Mus musculus Scd2 (Stearoyl-CoA desaturase 2)

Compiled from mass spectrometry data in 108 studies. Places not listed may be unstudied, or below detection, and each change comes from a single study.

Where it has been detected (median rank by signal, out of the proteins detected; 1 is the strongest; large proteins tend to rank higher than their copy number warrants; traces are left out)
* spinal cord stem cell cultures | rank 500 of 7700 (1 study)
* MEF cells | rank 970 of 5100 (1 study)
* pancreatic cancer cells | rank 1200 of 7100 (1 study)
* Th17 cells | rank 1200 of 6000 (1 study)
* Ba/F3 cells | rank 1400 of 5300 (2 studies, 780 to 2100)
* T cells | rank 1700 of 7400 (1 study)
* IMG microglial cells | rank 1800 of 7700 (2 studies, 1700 to 1900)
* neural stem cells | rank 1800 of 6200 (2 studies, 680 to 2800)
* Hepa 1-6 cells | rank 1800 of 6100 (2 studies, 1500 to 2100)
* lens | rank 1300 of 3200 (1 study)
* retinal progenitor cells | rank 1700 of 4700 (1 study)
* cytotoxic T cells | rank 2100 of 6800 (2 studies, 1900 to 2300)
* hippocampal neurons | rank 2400 of 8000 (1 study)
* primary neurons | rank 2600 of 9200 (1 study)
* T-cell blasts | rank 1900 of 4100 (1 study)
* pulmonary artery smooth muscle cells | rank 1400 of 2200 (1 study)
* mixed forebrain culture | rank 1800 of 3300 (1 study)
* BV-2 cells | rank 2500 of 6200 (3 studies, 1200 to 3400)
* cortical neurons | rank 2400 of 5400 (2 studies, 2100 to 2600)
* ovary | rank 2700 of 6900 (2 studies, 2300 to 3100)
* intestinal organoids | rank 2200 of 4400 (2 studies, 750 to 3600)
* embryonic stem cells | rank 2300 of 4900 (8 studies, middle half 1500 to 3000)
* pancreatic cancer organoids | rank 2400 of 5100 (1 study)
* head | rank 2700 of 5800 (1 study)
* embryonic fibroblasts | rank 3000 of 6900 (7 studies, 1500 to 5100)
* corpus callosum | rank 2400 of 4500 (1 study)
* astrocytes | rank 2900 of 6200 (1 study)
* ML-1 cells | rank 3100 of 7000 (1 study)
* embryo | rank 2800 of 5700 (1 study)
* CD8+ T cells | rank 3300 of 7400 (6 studies, 1900 to 5400)
* NIH-3T3 cells | rank 2900 of 5700 (5 studies, 1700 to 3500)
* colon | rank 3800 of 9400 (2 studies, 3600 to 4000)
* spinal cord | rank 2900 of 5300 (2 studies, 1800 to 4000)
* GT1-7 cells | rank 2600 of 4200 (1 study)
* CLU177 cells | rank 2600 of 4100 (1 study)
* cortex | rank 3500 of 6700 (1 study)
* colon epithelial cells | rank 3600 of 6200 (2 studies, 1800 to 5300)
* brain | rank 3900 of 7500 (2 studies, 3300 to 4500)
* pancreatic epithelial cells | rank 3400 of 5400 (1 study)
* hypothalamus | rank 3800 of 6600 (2 studies, 3300 to 4400)
* somites | rank 4200 of 7800 (1 study)
* posterior presomitic mesoderm | rank 4200 of 7800 (1 study)
* brain endothelial cells | rank 4100 of 7200 (1 study)
* pancreas | rank 4300 of 7900 (1 study)
* distal colon | rank 3800 of 6000 (1 study)
* intestinal epithelial cells | rank 4200 of 7300 (1 study)
* MutuDC cells | rank 4000 of 6400 (1 study)
* hippocampus | rank 4200 of 7200 (2 studies, 3300 to 5200)
* thalamus | rank 4700 of 8800 (1 study)
* anterior presomitic mesoderm | rank 4500 of 7800 (1 study)
* testis | rank 4500 of 7800 (2 studies, 4200 to 4800)
* Th2 cells | rank 4500 of 7200 (2 studies, 4000 to 5000)
* spinal cord macrophages | rank 5200 of 8400 (1 study)

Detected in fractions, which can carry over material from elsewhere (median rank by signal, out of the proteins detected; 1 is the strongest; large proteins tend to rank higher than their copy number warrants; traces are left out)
* bone marrow, membranes | rank 2100 of 8500 (1 study)
* embryonic stem cells, nucleus | rank 2000 of 6700 (1 study)

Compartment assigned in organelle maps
* endoplasmic reticulum | cortical neurons, primary neurons
* endoplasmic reticulum and golgi apparatus | E14TG2a cells

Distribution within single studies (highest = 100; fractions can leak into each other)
* BV-2 cells 100, microglia 8
* fractions of neural stem cells: whole 100, nucleus 59, cytosol 18
* fractions of 4T1 cells: blebbisomes 100, 2800 g pellet 33, large extracellular vesicles 24, motile vesicles 9, down to small extracellular vesicles 7

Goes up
* primary B cells from mouse lymph nodes | activated vs naive | quantified only in Activated control (n=3)
* CD19+ B cells sorted from lymph nodes of adult C57BL/6 mice | LPS and IL-4 (24 h) vs naive | 3.3x (n=3)
* splenic CD23+ B cells from mice, purified and stimulated in vitro | TLR9 ligand added vs none, in wild-type B cells stimulated with anti-IgM and anti-CD40 | 1.5x (n=4)
* splenic CD23+ B cells from mice, purified and stimulated in vitro | TLR9 ligand added vs none, in Rock1 knockout B cells stimulated with anti-IgM and anti-CD40 | 1.5x (n=4)
* B cells purified from lymph nodes of adult C57BL/6 mice | anti-CD40 + IL-4 (40 h) vs naive | 13x (n=3)
* B cells purified from lymph nodes of adult C57BL/6 mice | anti-IgM (40 h) vs naive | 2.9x (n=3)
* B cells purified from lymph nodes of adult C57BL/6 mice | anti-IgM + anti-CD40 (40 h) vs naive | 7.9x (n=3)
* B cells purified from lymph nodes of adult C57BL/6 mice | anti-IgM + anti-CD40 + IL-4 (40 h) vs naive | 16x (n=3)
* B cells purified from lymph nodes of adult C57BL/6 mice | anti-IgM + IL-4 (40 h) vs naive | 12x (n=3)
* cytoplasmic fraction of bone marrow cells from INR leukemic mice co-cultured with bone marrow endothelial cells | Compound 27 Elovl1 inhibitor (5 days) vs vehicle | 1.7x (n=3)
* membrane fraction of bone marrow cells from INR leukemic mice co-cultured with bone marrow endothelial cells | Compound 27 Elovl1 inhibitor (7 days) vs vehicle | 1.8x (n=3)
* cultured Kras-driven mouse cancer cells (PMXS vector control line) | 24 h starvation vs untreated | 1.4x (n=3)
* primary CD4+ T cells from mice transduced with an empty vector | CD3/CD28 activation for 48 h vs non-stimulated, empty vector | quantified only in Control 48 h (n=4)
* mouse CD8 T cells activated and expanded in culture for 8 days | Dot1l knockout vs wild type | 1.6x (n=4)
* CD8+ T cells from wild-type mice | CD3/CD28 stimulation for 48 h vs not stimulated, Foxk1 knockout | 19x (n=4)
* EpCAM+ colonic epithelial cells sorted from distal colon of C57BL/6 mice | wild-type C. rodentium-attached cells (6 dpi) vs uninfected | 2.4x (n=3)
* EpCAM+ colonic epithelial cells sorted from distal colon of C57BL/6 mice | CRM12 C. rodentium-attached cells (6 dpi) vs uninfected | 2.8x (n=3)
* mouse CCE embryonic stem cells | wild-type LSD1 rescue vs Lsd1 knockout | 1.9x (n=4)
* mouse CCE embryonic stem cells | catalytic-mutant LSD1 (A540E/K662A) rescue vs Lsd1 knockout | 2.3x (n=4)
* mouse Hepa1-6 hepatoma cells | 6-AN/Cys@ZIF-8 (24 h) vs untreated | 2x (n=4)
* intestinal epithelial cells isolated from the colon of mice | wild-type Citrobacter rodentium infection vs uninfected | 3x (n=2)
* intestinal epithelial cells isolated from the colon of mice | infection with Citrobacter rodentium lacking Map and EspF vs uninfected | 2x (n=2)
* mouse embryonic fibroblast (MEF) cells | osmotic stress (sucrose 450 mosm/L, 24 h) vs control medium, both Bpgm knockdown | 1.5x (n=5)
* NIH 3T3 mouse fibroblasts embedded in 3D collagen type I matrices | anoxia vs normoxia, both in soft collagen matrix | 4.8x (n=3)
* NIH 3T3 mouse fibroblasts embedded in 3D collagen type I matrices | anoxia vs normoxia, both in stiff collagen matrix | 2.9x (n=3)
* splenic B cells from adult C57BL/6J mice | fluvastatin pre-treatment vs none, both LPS + IL-4 in normal medium | 6.1x (n=4)
* splenic B cells from adult C57BL/6J mice | cholesterol-free vs normal medium, both LPS + IL-4 | 4.5x (n=4)

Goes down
* splenic B cells from Cd23-cre mice activated for 24 h on CD40L-expressing feeder cells with IL-4 | Eif4a1 knockout vs wild type | 9.5x (n=3)
* primary B cells from mouse lymph nodes | MYCi361 vs untreated, both activated | 2.7x (n=3)
* mouse Ba/F3 cells expressing FLT3-ITD with the insertion in the juxtamembrane domain | quizartinib (24 h) vs untreated | 9.3x (n=4)
* mouse Ba/F3 cells expressing FLT3-ITD with the insertion in the tyrosine kinase domain | quizartinib (24 h) vs untreated | 8.8x (n=4)
* EpCAM+ colonic epithelial cells sorted from distal colon of C57BL/6 mice | C. rodentium-attached vs non-attached cells, wild-type infection at 6 dpi | 2x (n=3)
* in vitro activated cytotoxic T lymphocytes from mouse, maintained in IL-2 | Usp30 knockout vs wild type, IL-2 maintained | 3x (n=4)
* in vitro activated cytotoxic T lymphocytes from mouse, maintained in IL-2 | Usp30 knockout vs wild type, both restimulated with anti-CD3 for 4.5 h | 2.5x (n=4)
* in vitro activated cytotoxic T lymphocytes from mouse, maintained in IL-2 | Usp30 knockout vs wild type, both restimulated with anti-CD3 for 4.5 h plus cycloheximide | 2.3x (n=4)
* in vitro activated cytotoxic T lymphocytes from mouse, maintained in IL-2 | cycloheximide vs none, during 4.5 h anti-CD3 restimulation, wild type | 1.8x (n=4)
* mouse embryonic stem cells (E14TG2a) differentiated towards epiblast-like cells | 72 h of epiblast-like cell induction vs untreated | 2x (n=4)
* mouse E14Tg2a embryonic stem cells | serum/LIF steady state vs 2iL ground state | 2.5x (n=3)
* mouse E14Tg2a embryonic stem cells | epiblast-like stem cells (72 h) vs 2iL ground state | 2x (n=3)
* mouse E14Tg2a embryonic stem cells | 2iL to serum/LIF for 1 day vs 2iL | 5x (n=3)
* mouse E14Tg2a embryonic stem cells | 2iL to serum/LIF for 3 days vs 2iL | 3.8x (n=3)
* mouse E14Tg2a embryonic stem cells | 2iL to serum/LIF for 7 days vs 2iL | 2.8x (n=3)
* mouse CCE embryonic stem cells | Lsd1 knockout vs wild type | 2x (n=4)
* mouse EPP2 pancreatic cancer cells with doxycycline-induced Cas9 | Ctu1 knockout vs control, both with 50 nM rapamycin | 1.9x (n=5)
* mouse EPP2 pancreatic cancer cells with doxycycline-induced Cas9 | Elp3 knockout vs control, both with 50 nM rapamycin | 2.2x (n=5)
* mouse EPP2 pancreatic cancer cells with doxycycline-induced Cas9 | 50 nM rapamycin (40 h) vs DMSO in Ctu1 knockout cells | 2.1x (n=5)
* mouse EPP2 pancreatic cancer cells with doxycycline-induced Cas9 | 50 nM rapamycin (40 h) vs DMSO in Elp3 knockout cells | 1.8x (n=5)
* mouse MBEC4 brain microvascular endothelial cells | low arginine vs normal arginine medium, both with DMSO | quantified only in DMSO control (n=3)
* mouse MBEC4 brain microvascular endothelial cells | low arginine vs normal arginine medium, both with GCN2iB | quantified only in GCN2iB control (n=3)
* Wnk1 fl/- MLL-AF9 mouse leukaemia cells grown in culture | 4-hydroxytamoxifen-induced Wnk1 deletion vs ethanol | 1.8x (n=4)
* mouse NIH-3T3 fibroblasts | valinomycin vs vehicle | quantified only in DMSO control (n=3)
* RAW264.7-Dox-Cas9 mouse macrophage cells with Cas9 induced by doxycycline | Psmb7 knockout vs ROSA control knockout, untreated | 2.3x (n=3)
* RAW264.7-Dox-Cas9 mouse macrophage cells with Cas9 induced by doxycycline | Psmb7 knockout vs ROSA control knockout, both stimulated with LPS | 3.5x (n=3)
* RAW264.7-Dox-Cas9 mouse macrophage cells with Cas9 induced by doxycycline | LPS vs untreated, in ROSA control knockout cells | 1.5x (n=3)

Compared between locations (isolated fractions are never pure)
* mouse neural stem cells | nucleus vs whole cell input | 1.7x lower (n=4)
* mouse neural stem cells | nucleus vs cytosol | 3.3x higher (n=4)
* Mus musculus T-cell blasts | exosomes vs parental cell lysate | 2.1x higher (n=3)
* Mus musculus T-cell blasts | TIS vs parental cell lysate | 3.3x higher (n=3)
* Mus musculus T-cell blasts | exosomes vs parental cell lysate | 2.2x lower (n=3)

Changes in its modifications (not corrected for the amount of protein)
* S202 phosphorylation (P13011): ULK1/ULK2 double knockout mouse embryonic fibroblasts | HBSS starvation (1 h) vs fed DMEM, in ULK1-re-expressing cells | 4.9x higher (n=5)
* S202 phosphorylation (P13011): ULK1/ULK2 double knockout mouse embryonic fibroblasts | human ULK1 re-expression vs vector control, both starved in HBSS | 28x higher (n=5)